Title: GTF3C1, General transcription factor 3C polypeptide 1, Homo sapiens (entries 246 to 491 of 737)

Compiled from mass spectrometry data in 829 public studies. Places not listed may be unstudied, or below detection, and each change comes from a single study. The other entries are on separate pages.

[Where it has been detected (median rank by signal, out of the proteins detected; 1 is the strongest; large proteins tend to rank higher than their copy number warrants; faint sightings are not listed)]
- 92-1 cells  #1400 of 2900 (1 study)
- ChiPS4 cells  #1600 of 3900 (1 study)
- CaOV3 cells  #1900 of 5000 (1 study)
- QBI-293 cells  #2200 of 7000 (1 study)
- SW620 cells  #2100 of 6700 (4 studies, 1200 to 2800)
- SW1463 cells  #2400 of 8600 (1 study)
- patient-derived glioblastoma cells  #1700 of 4100 (1 study)
- HepG2 cells  #2000 of 6000 (20 studies, middle half 1500 to 2800)
- OMM2.3 cells  #1500 of 3300 (1 study)
- SET-2 cells  #2000 of 5900 (1 study)
- JHOC-5 cells  #2200 of 6900 (2 studies, 2000 to 2400)
- PLB-985 cells  #2000 of 5900 (1 study)
- hTERT RPE-1 cells  #2200 of 7100 (3 studies, 1300 to 4600)
- retinal pigment epithelium  #2300 of 7100 (1 study)
- patient-derived tumoroids  #2200 of 6600 (1 study)
- NB4 cells  #1900 of 4900 (2 studies, 1700 to 2100)
- VL-17A cells  #2100 of 6100 (1 study)
- Burkitt lymphoma tumor  #1900 of 4900 (1 study)
- HFFF-TERT fibroblasts  #2200 of 6900 (2 studies, 1400 to 3100)
- UPMD2 cells  #1500 of 3200 (1 study)
- OCI-AML5 cells  #2100 of 5900 (1 study)
- differentiated neural progenitor cells  #2100 of 5900 (1 study)
- melanoma  #2300 of 7400 (2 studies, 2000 to 2600)
- WM239A cells  #2300 of 7200 (1 study)
- prostate cancer cells  #2500 of 8400 (2 studies, 2300 to 2600)
- MelJuSo cells  #1900 of 5000 (2 studies, 1700 to 2100)
- C-28/I2 cells  #1700 of 3800 (1 study)
- cortical plate  #1400 of 2600 (1 study)
- HEK293A cells  #1800 of 4400 (1 study)
- MFM223 and MDA-MB-231 cells  #2300 of 6900 (1 study)
- LM2 cells  #2300 of 7400 (1 study)
- acute myeloid leukemia cells  #1800 of 4300 (1 study)
- RT-112 cells  #1400 of 2600 (1 study)
- SK-N-SH cells (Homo sapiens with Severe acute respiratory syndrome coronavirus 2)  #1900 of 4600 (1 study)
- OECM-1 cells  #2300 of 6700 (1 study)
- Jurkat cells  #2200 of 6500 (14 studies, middle half 1600 to 2700)
- T-REx-293 cells  #2300 of 7100 (2 studies, 1900 to 2800)
- Ewing sarcoma cells  #2400 of 7300 (1 study)
- DAOY cells  #2100 of 5900 (2 studies, 1700 to 2600)
- bone marrow plasma cells  #2200 of 5900 (1 study)
- ventricular zone  #1400 of 2600 (1 study)
- pericytes  #2300 of 6500 (1 study)
- OCI-AML3 cells  #2000 of 5100 (2 studies, 1600 to 2300)
- HFFF-TERT fibroblasts (Homo sapiens with Vaccinia virus)  #2300 of 6900 (2 studies, 1400 to 3300)
- H1299 cells  #2400 of 7300 (3 studies, 2100 to 4000)
- OV81.2 cells  #2400 of 7200 (1 study)
- iPSC-derived neurons  #2300 of 6800 (6 studies, 1200 to 4600)
- pluripotent stem cells  #2100 of 5600 (1 study)
- A375R cells  #2100 of 5600 (1 study)
- iPSC-derived microglia  #2300 of 6700 (2 studies, 1700 to 2900)
- OMM2.5 cells  #1600 of 3400 (1 study)
- cerebral organoids  #2200 of 6100 (7 studies, 1000 to 3100)
- Expi293F cells  #1700 of 3400 (1 study)
- Kasumi-1 cells  #2200 of 5900 (1 study)
- decidua  #1300 of 1900 (1 study)
- SK-OV-3 cells  #2000 of 4900 (2 studies, 1800 to 2200)
- HepAD38 cells  #1900 of 4400 (1 study)
- MCF7-TR cells  #1600 of 3100 (1 study)
- SW1990 cells  #2400 of 7000 (1 study)
- UT-7 cells  #2200 of 5900 (1 study)
- NCI-H660 cells  #2900 of 9500 (1 study)
- liver sinusoidal endothelial cells  #2400 of 6800 (1 study)
- peripheral blood leukocytes  #1900 of 4100 (1 study)
- enteroids  #2300 of 6300 (1 study)
- OVCAR-3 cells  #2800 of 8700 (2 studies, 1900 to 3600)
- valve interstitial cells  #2600 of 7600 (1 study)
- pericytes (Homo sapiens with Severe acute respiratory syndrome coronavirus 2)  #2400 of 6500 (1 study)
- pluripotent stem cell-derived neurons  #1900 of 4100 (1 study)
- pericytes (Homo sapiens with Human immunodeficiency virus 1 with Severe acute respiratory syndrome coronavirus 2)  #2400 of 6500 (1 study)
- K562 cells  #2300 of 6200 (20 studies, middle half 1400 to 2800)
- EBC-1 cells  #2500 of 7100 (1 study)
- neuroblastoma cells  #1800 of 3800 (1 study)
- ME-1 cells  #2300 of 5800 (1 study)
- MM.1S cells  #2300 of 5600 (8 studies, middle half 1900 to 2600)
- DLD-1 cells  #2300 of 5600 (6 studies, 1200 to 3100)
- hepatic progenitor cells  #1800 of 3400 (1 study)
- LM3 cells  #2200 of 5300 (1 study)
- A549 cells (Homo sapiens with Severe acute respiratory syndrome coronavirus 2)  #1900 of 4100 (4 studies, 1700 to 2000)
- soleus muscle  #2300 of 5800 (1 study)
- WPMY-1 cells  #1700 of 3100 (1 study)
- iPSC-derived podocytes  #1800 of 3400 (1 study)
- HSMM-C3 cells  #2000 of 4100 (1 study)
- proximal tubular epithelial cells  #2500 of 6400 (1 study)
- SKOV3-IP1 cells  #2500 of 6300 (1 study)
- THP-1 cells (Homo sapiens with Semliki Forest virus)  #2200 of 4900 (1 study)
- MOLM-13 cells  #2700 of 7600 (2 studies, 1900 to 3500)
- prostate cancer organoids  #2600 of 7100 (1 study)
- skin tumor  #2500 of 6500 (1 study)
- EGI-1 cells  #2400 of 5800 (1 study)
- MNT-1 cells  #2400 of 5800 (2 studies, 1800 to 2900)
- 2102Ep cells  #1800 of 3200 (1 study)
- LGG275 astrocytoma cells  #2300 of 5300 (1 study)
- mesenchymal stem cells  #2600 of 6900 (2 studies, 2400 to 2800)
- KM12SM cells  #2600 of 6700 (1 study)
- KMS-34 cells  #2100 of 4700 (1 study)
- HK-2 cells (Homo sapiens with Severe acute respiratory syndrome coronavirus 2)  #2100 of 4300 (1 study)
- lymphoma cell lines  #3000 of 9100 (1 study)
- EA.hy926 cells  #2800 of 7900 (2 studies, 2300 to 3300)
- HPB-ALL cells  #1800 of 3200 (1 study)
- ovarian tumor  #2700 of 7300 (3 studies, 1700 to 3100)
- A431 cells  #2800 of 8000 (2 studies, 2200 to 3400)
- H1792 cells  #1700 of 2900 (1 study)
- Huh1 cells  #2400 of 5900 (2 studies, 900 to 4000)
- dermal microvascular endothelial cells  #2600 of 6700 (2 studies, 1800 to 3400)
- pancreatic duct-like organoids  #2300 of 5200 (2 studies, 2100 to 2600)
- PEO1 cells  #2600 of 6300 (1 study)
- bladder cancer cell lines  #2300 of 4900 (1 study)
- HBEC3-KT cells  #2200 of 4600 (1 study)
- RPMI-8226 cells  #2600 of 6200 (2 studies, 2100 to 3100)
- ERα-CALUX cells  #2300 of 4700 (1 study)
- iPSC-derived astrocytes  #2700 of 6800 (4 studies, 2200 to 3600)
- LNCaP cells  #2600 of 6300 (5 studies, 1000 to 2900)
- diffuse intrinsic pontine glioma cells  #1700 of 2600 (1 study)
- bone marrow stromal stem cells  #2000 of 3700 (1 study)
- HSC-6 cells  #1900 of 3200 (1 study)
- colon organoids  #2500 of 5400 (2 studies, 1600 to 3300)
- HUVEC-CS cells  #2600 of 5900 (1 study)
- Merkel cell carcinoma xenograft tumor (Homo sapiens with Mus musculus)  #3500 of 11000 (1 study)
- iPSC-derived cardioids  #2300 of 4600 (1 study)
- MRC-5 cells (Homo sapiens with Simian adenovirus Y25 with Severe acute respiratory syndrome coronavirus 2)  #2600 of 5900 (1 study)
- cardiac organoids  #2700 of 6600 (1 study)
- IMR-32 cells  #1900 of 3200 (1 study)
- Caki-1 cells  #2000 of 3400 (1 study)
- granulosa cells  #2400 of 5200 (2 studies, 2200 to 2700)
- CD4+ T cells  #3000 of 7700 (2 studies, 2600 to 3400)
- Caki-2 cells  #2000 of 3300 (1 study)
- SK-MEL-147 cells  #3100 of 8000 (1 study)
- breast tumor  #2400 of 4700 (4 studies, 1600 to 2700)
- iPSC-derived cardiomyocytes  #2800 of 6400 (4 studies, 1600 to 4000)
- SK-N-BE(2)-C cells  #2400 of 4700 (1 study)
- telencephalic organoids  #2700 of 5900 (1 study)
- P12-ICHIKAWA cells  #2000 of 3300 (1 study)
- UPMM3 cells  #2000 of 3200 (1 study)
- aortic smooth muscle cells  #2500 of 5300 (1 study)
- cholangiocytes  #3000 of 7500 (1 study)
- THP-1 macrophages  #2600 of 5500 (5 studies, 1500 to 3200)
- H1975 cells  #1900 of 3000 (1 study)
- OV231 cells  #3000 of 7200 (1 study)
- HFFF-TERT fibroblasts (Homo sapiens with human cytomegalovirus)  #2700 of 5800 (1 study)
- lung microvascular endothelial cells  #2400 of 4600 (1 study)
- pelvis bone marrow  #2600 of 5500 (1 study)
- low-grade serous ovarian carcinoma cell lines  #2600 of 5500 (1 study)
- PANC-1 cells  #3000 of 7200 (4 studies, 1400 to 4000)
- double-positive cells  #2700 of 5800 (1 study)
- H460 cells  #2500 of 4800 (2 studies, 2000 to 3000)
- MOLT-16 cells  #2100 of 3400 (1 study)
- CD8+ CAR-T cells  #2900 of 6400 (1 study)
- neurons  #2700 of 5800 (1 study)
- BLM cells  #3200 of 7700 (1 study)
- esophagus  #2800 of 5900 (2 studies, 2400 to 3200)
- 143B cells  #2400 of 4500 (1 study)
- pancreatic tumor  #3300 of 8200 (2 studies, 2800 to 3800)
- peripheral blood mononuclear cells  #2800 of 5900 (3 studies, 1600 to 3700)
- trophoblast stem cells  #2600 of 5200 (2 studies, 2500 to 2800)
- MEG-01 cells  #3100 of 7300 (2 studies, 2900 to 3400)
- ACHN cells  #2200 of 3400 (1 study)
- AC16 cells (Homo sapiens with Severe acute respiratory syndrome coronavirus 2)  #2400 of 4400 (1 study)
- astrocytes (Homo sapiens with Human immunodeficiency virus 1 with Severe acute respiratory syndrome coronavirus 2)  #2700 of 5600 (1 study)
- BT40 cells  #2500 of 4600 (1 study)
- kidney tubulointerstitium  #3000 of 6800 (1 study)
- skin  #2700 of 5300 (2 studies, 1800 to 3600)
- LN-229 cells  #2000 of 2900 (1 study)
- CD34+ bone marrow cells  #2400 of 4100 (1 study)
- LS174T cells  #2600 of 4700 (2 studies, 2200 to 2900)
- adrenal gland  #3100 of 6900 (2 studies, 2800 to 3400)
- QH cells  #2200 of 3500 (1 study)
- cancer-associated fibroblasts  #3100 of 6700 (2 studies, 2100 to 4000)
- LOUCY cells  #2300 of 3600 (1 study)
- vertebra bone marrow  #2800 of 5400 (1 study)
- HCT-15 cells  #2700 of 5400 (1 study)
- BxPC-3 cells  #2200 of 3400 (2 studies)
- A549-ACE2 cells (Homo sapiens with Severe acute respiratory syndrome-related coronavirus)  #2800 of 5700 (1 study)
- pancreatic neuroendocrine neoplasm  #3100 of 7000 (1 study)
- synovial membrane  #3100 of 7000 (1 study)
- SiHa cells (Homo sapiens with Human papillomavirus type 16)  #2400 of 3900 (1 study)
- hepatic stellate cells  #3000 of 6400 (1 study)
- NCI-H1975 cells  #3400 of 7900 (1 study)
- PC-3 cells  #3000 of 6400 (9 studies, middle half 2000 to 3300)
- astrocytes  #2800 of 5600 (1 study)
- CCRF-CEM cells  #2300 of 3600 (1 study)
- astrocytes (Homo sapiens with Severe acute respiratory syndrome coronavirus 2)  #2800 of 5600 (1 study)
- PEER cells  #2200 of 3400 (1 study)
- pleura  #2800 of 5500 (1 study)
- MV4-11 cells  #3200 of 7000 (4 studies, 2200 to 3900)
- DU145 cells  #3000 of 6200 (2 studies, 2900 to 3200)
- Ramos cells  #3100 of 6600 (3 studies, 2900 to 3700)
- iPSC-derived dopaminergic neurons  #3600 of 8800 (1 study)
- breast  #3100 of 6600 (2 studies, 1500 to 4700)
- pancreas  #3000 of 6200 (3 studies, 2500 to 3400)
- oral squamous cell carcinoma  #2600 of 4600 (1 study)
- KARPAS-45 cells  #2200 of 3400 (1 study)
- AC16 cells  #3100 of 6500 (2 studies, 2800 to 3400)
- mobilized peripheral blood CD34+ cells  #3500 of 8300 (1 study)
- brain microvascular endothelial cells  #2800 of 5100 (4 studies, 2400 to 3900)
- MRC-5 cells  #3000 of 5900 (1 study)
- heart left ventricle  #2800 of 5300 (2 studies, 1500 to 4200)
- HUVEC  #3400 of 7500 (4 studies, 2600 to 4200)
- pancreatic islets  #3300 of 6900 (1 study)
- kidney  #3200 of 6400 (1 study)
- MDA-MB-231 cells  #3200 of 6500 (12 studies, middle half 2300 to 4000)
- MUTZ-3 cells  #2600 of 4200 (1 study)
- T cells  #2500 of 4000 (3 studies, 2500 to 2800)
- MCF10A cells  #3400 of 7200 (5 studies, 560 to 4000)
- iPSC-derived endothelial cells  #3300 of 6700 (1 study)
- AML cells  #3000 of 5400 (2 studies, 2700 to 3200)
- macrophages  #2500 of 3900 (1 study)
- HPAF-II cells  #2800 of 4900 (1 study)
- blood neutrophils  #2900 of 5000 (1 study)
- iPSC-derived cortical neurons  #3000 of 5500 (2 studies)
- placenta barrier model  #3400 of 7000 (1 study)
- LX-2 cells  #3500 of 7300 (2 studies, 3200 to 3700)
- brain endothelial cells  #3800 of 8500 (1 study)
- HPNE cells  #2900 of 4900 (1 study)
- liver  #3000 of 5300 (3 studies, 810 to 4000)
- colon cancer cells  #3200 of 6100 (1 study)
- ovarian carcinoma  #2700 of 4400 (1 study)
- kidney organoids  #2400 of 3500 (1 study)
- cultured adipocytes  #3200 of 6000 (1 study)
- LPS141 cells  #3400 of 6600 (1 study)
- HMy2.C1R cells  #3700 of 7700 (1 study)
- cortical organoids  #2900 of 4900 (3 studies, 2700 to 3200)
- brain organoids (Homo sapiens with Oropouche virus)  #3100 of 5200 (1 study)
- kidney endothelial cells  #3900 of 8500 (1 study)
- urothelial tumoroids  #2600 of 3800 (1 study)
- SNU-387 cells  #3400 of 6300 (2 studies, 2100 to 4700)
- vertebra  #3200 of 5700 (1 study)
- exocrine pancreas  #3200 of 5800 (2 studies, 3100 to 3400)
- induced hepatocytes  #3200 of 5900 (1 study)
- aortic endothelial cells  #4000 of 8600 (1 study)
- leukemic stem/progenitor cells  #3800 of 7800 (1 study)
- Huh7 xenograft tumor (Homo sapiens with Mus musculus)  #2900 of 4400 (1 study)
- iPSC-derived macrophages  #4100 of 9100 (1 study)
- NCI-H292 cells  #3300 of 6000 (1 study)
- H4 cells  #3100 of 5100 (1 study)
- stem cell-derived islets  #3000 of 4700 (1 study)
- lung endothelial cells  #4100 of 8500 (1 study)
- metastatic pancreatic ductal adenocarcinoma tumor  #3700 of 7000 (1 study)
- N/TERT keratinocytes  #3100 of 4700 (1 study)
- SK-MEL-239 cells  #3100 of 4700 (1 study)
- colon  #3400 of 5600 (2 studies, 2600 to 4200)
- colon mucosa  #3200 of 4900 (1 study)
- AGS cells  #3300 of 5300 (3 studies, 2500 to 3400)
- blastocyst  #3500 of 5800 (1 study)
- head and neck squamous cell carcinoma tumor  #4400 of 9200 (1 study)
- cardiac endothelial cells  #4200 of 8400 (1 study)
- BJ-5ta cells  #3700 of 6400 (1 study)